tRNA N(3)-cytidine methyltransferase METTL2A (METTL2A) in Homo sapiens

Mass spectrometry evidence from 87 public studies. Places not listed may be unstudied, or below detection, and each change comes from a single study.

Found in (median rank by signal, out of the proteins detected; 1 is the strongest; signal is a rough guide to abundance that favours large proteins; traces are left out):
• MEL202 R625G-DEG cells  no. 2700 of 7900 (1 study)
• cancer cell lines  no. 2600 of 7300 (1 study)
• lymphoma cell lines  no. 3000 of 9100 (1 study)
• PSN1 cells  no. 3000 of 8900 (1 study)
• HaCaT cells (Homo sapiens with Human alphaherpesvirus 1)  no. 2400 of 5800 (1 study)
• HaCaT cells  no. 2500 of 5800 (1 study)
• NLF cells  no. 2100 of 3600 (1 study)
• RKO cells  no. 3100 of 7000 (1 study)
• MCF7 cells  no. 3400 of 7600 (4 studies, 1900 to 3600)
• Huh7 xenograft tumor (Homo sapiens with Mus musculus)  no. 2600 of 4400 (1 study)
• embryoid bodies  no. 3400 of 7200 (1 study)
• AML cells  no. 3300 of 6600 (1 study)
• U2OS cells  no. 3000 of 5400 (5 studies, 2600 to 6200)
• Hs 578T cells  no. 3100 of 5500 (1 study)
• ChiPS4 cells  no. 2600 of 3900 (1 study)
• A2780 cells  no. 3700 of 7600 (2 studies, 3500 to 3900)
• MEG-01 cells  no. 3700 of 7400 (1 study)
• MDA-MB-231 cells  no. 3200 of 5400 (4 studies, 2400 to 6000)
• MAST109 cells  no. 4000 of 8700 (1 study)
• Mast97 cells  no. 4100 of 8700 (1 study)
• pluripotent stem cells  no. 3300 of 5600 (1 study)
• A549 cells  no. 3800 of 7500 (3 studies, 3300 to 4100)
• A375 cells  no. 3800 of 7100 (2 studies, 3400 to 4100)
• KCNR cells  no. 4200 of 8700 (1 study)
• HEK293 Flp-In cells  no. 4100 of 8400 (1 study)
• HEK293 cells  no. 3900 of 7100 (7 studies, 2700 to 6100)
• HEK293T cells  no. 3900 of 6700 (6 studies, 2700 to 5900)
• induced pluripotent stem cells  no. 4200 of 7800 (4 studies, 2600 to 4500)
• SK-MEL-239 cells  no. 3300 of 4700 (1 study)
• foreskin fibroblasts  no. 4100 of 7200 (1 study)
• Ewing sarcoma cells  no. 4200 of 7300 (1 study)
• Flp-In 293 cells  no. 4400 of 7700 (1 study)
• HUVEC-CS cells  no. 3900 of 5900 (1 study)
• HepG2 cells  no. 4600 of 8000 (2 studies, 3600 to 5600)
• LP-1 cells  no. 4700 of 8100 (1 study)
• HFFF-TERT fibroblasts (Homo sapiens with Human betaherpesvirus 5)  no. 4600 of 7800 (1 study)
• SH-SY5Y cells  no. 4500 of 7100 (3 studies, 2700 to 4700)
• OVCAR-8 cells  no. 4200 of 6300 (2 studies, 3800 to 4600)
• BJ-5ta cells  no. 4200 of 6400 (1 study)
• SEM cells  no. 4800 of 8100 (1 study)
• MelJuSo cells  no. 4500 of 6700 (1 study)
• A549-hACE2 cells (Homo sapiens with Severe acute respiratory syndrome coronavirus 2)  no. 4600 of 6700 (1 study)
• K562 cells  no. 5000 of 8100 (2 studies, 4200 to 5900)
• HFFF2 cells (Homo sapiens with Human betaherpesvirus 5)  no. 4700 of 6800 (1 study)
• HFFF2 cells  no. 4600 of 6700 (1 study)
• A549-hACE2 cells  no. 4700 of 6700 (1 study)
• PANC-1 cells  no. 5300 of 8400 (1 study)
• MCF10A cells  no. 4900 of 7300 (2 studies, 4800 to 5000)
• trophectoderm-like cells  no. 5400 of 8600 (1 study)
• HFFF-TERT fibroblasts (Homo sapiens with Vaccinia virus)  no. 5000 of 7200 (1 study)
• fibroblasts (Homo sapiens with Murine respirovirus)  no. 5100 of 7300 (1 study)
• OPM-2 cells  no. 5400 of 8100 (1 study)
• SW1463 cells  no. 5600 of 8600 (1 study)
• aortic endothelial cells  no. 6000 of 8600 (1 study)

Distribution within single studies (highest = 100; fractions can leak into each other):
• autonomic ganglia cancer cell lines 100, haematopoietic and lymphoid cancer cell lines 82, kidney cancer cell lines 76, skin cancer cell lines 68, down to thyroid cancer cells 28
• induced pluripotent stem cells 100, embryoid bodies 66, foreskin fibroblasts 55
• PLC/PRF/5 cells 100, HuH-6 cells 85, HLF cells 81, HLE cells 74, down to Huh7 cells 25
• fractions of HEK293T cells: whole 100, microsomes 65, REEP5-positive ER membrane vesicles 44

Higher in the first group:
• EBV infection (2 days) vs uninfected [primary B cells isolated from human peripheral blood and cultured]: 4-fold (n=3)
• EBV infection (4 days) vs uninfected [primary B cells isolated from human peripheral blood and cultured]: 3.7-fold (n=3)
• EBV infection (7 days) vs uninfected [primary B cells isolated from human peripheral blood and cultured]: 3.5-fold (n=3)
• EBV infection (14 days) vs uninfected [primary B cells isolated from human peripheral blood and cultured]: 3.2-fold (n=3)
• EBV infection (28 days) vs uninfected [primary B cells isolated from human peripheral blood and cultured]: 3.1-fold (n=3)
• iPSC 201B7 vs parental dermal fibroblasts [human induced pluripotent stem cells 201B7 vs human dermal fibroblasts HDF1388 in culture]: quantified only in iPSC (n=3)
• PC3 prostate cancer cells vs benign RWPE-1 cells, both in MEM [human PC3 prostate cancer cells vs human RWPE-1 benign prostate epithelial cells]: 2.1-fold (n=3)
• STAU1 knockdown vs control [human RD embryonal rhabdomyosarcoma cells]: 1.6-fold (n=3)

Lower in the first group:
• embryoid bodies vs iPSCs [embryoid bodies differentiated from human hi12 iPSCs vs human hi12 induced pluripotent stem cells]: 1.5-fold (n=3)
• embryoid body differentiation vs undifferentiated stem cells [embryoid bodies differentiated from human H9 embryonic stem cells vs human H9 embryonic stem cells]: 1.3-fold (n=3)
• HSV-1 infection 36 h vs 0 h [human gingival fibroblasts cultured in vitro]: 2.3-fold (n=3)
• HSV-1 infection 48 h vs 0 h [human gingival fibroblasts cultured in vitro]: 1.9-fold (n=3)
• HSV-1 infection 72 h vs 0 h [human gingival fibroblasts cultured in vitro]: 2.2-fold (n=3)
• gefitinib-resistant HCC827/GR vs parental HCC827 [human HCC827 lung adenocarcinoma cells]: 2-fold (n=3)
• indisulam (24 h) vs DMSO [human HCT116 cells]: 1.6-fold (n=6)
• cysteine-free medium vs complete medium (24 h) [human HEK293T cells]: 1.7-fold (n=4)
• 10 mM FAC with copper vs untreated [human Huh7 hepatoma cells]: 2-fold (n=4)
• 10 mM FAC with copper vs 10 mM FAC alone [human Huh7 hepatoma cells]: 1.7-fold (n=4)
• DMAG-17 (3 days) vs untreated [proliferative early-passage human IMR90 lung fibroblasts]: 1.6-fold (n=3)
• serum starvation (0.01% FBS, 1 day) vs complete medium [proliferative early-passage human IMR90 lung fibroblasts]: quantified only in untreated (n=3)
• day 10 vs day 0 of neuronal differentiation [H9 human embryonic stem cells differentiating into induced neurons by NGN2 induction]: 1.3-fold (n=2)
• day 7 of neuronal induction vs undifferentiated iPSCs [human iPSC-derived cells carrying doxycycline-inducible NGN2, cultured feeder-free]: 2.8-fold (n=3)
• day 14 of neuronal induction vs undifferentiated iPSCs [human iPSC-derived cells carrying doxycycline-inducible NGN2, cultured feeder-free]: 2.6-fold (n=3)
• 10 nM R1881 vs ethanol vehicle [human LNCaP cells grown in charcoal-stripped serum medium]: 1.6-fold (n=3)
• 100 nM crenolanib vs DMSO control [human MOLM-14 acute myeloid leukemia cells]: 1.4-fold (n=3)
• EZH2 inhibitor vs DMSO [human OCI-Ly18 diffuse large B cell lymphoma cells]: 2.2-fold (n=4)
• DOT1L inhibitor plus EZH2 inhibitor vs DMSO [human OCI-Ly18 diffuse large B cell lymphoma cells]: 2.3-fold (n=4)
• 5 uM brequinar (24 h) vs DMSO [human PaTu-8902 pancreatic cancer cells]: 1.5-fold (n=3)
• 500 nM brequinar (7 days) vs DMSO [human PaTu-8902 pancreatic cancer cells]: 1.7-fold (n=3)
• 5 uM brequinar (7 days) vs DMSO [human PaTu-8902 pancreatic cancer cells]: 1.8-fold (n=3)
• temozolomide for 3 days vs untreated [human U251 glioblastoma cells under continuous temozolomide treatment]: 2.2-fold (n=5)
• temozolomide for 6 days vs untreated [human U251 glioblastoma cells under continuous temozolomide treatment]: 3.6-fold (n=5)
• temozolomide for 10 days vs untreated [human U251 glioblastoma cells under continuous temozolomide treatment]: 3.2-fold (n=5)

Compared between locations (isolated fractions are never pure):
• fibroblasts vs iPSCs [Homo sapiens]: 1.8-fold lower (n=3)
• microsomes vs cell lysate [human HEK293T cells expressing cleavable epitope-tagged REEP5]: 1.6-fold lower (n=3)
• microsomes vs cell lysate [human HEK293T cells expressing cleavable epitope-tagged SEC61b]: 1.3-fold lower (n=3)
• RKO cells vs iPSCs [Homo sapiens]: 1.3-fold lower (n=3)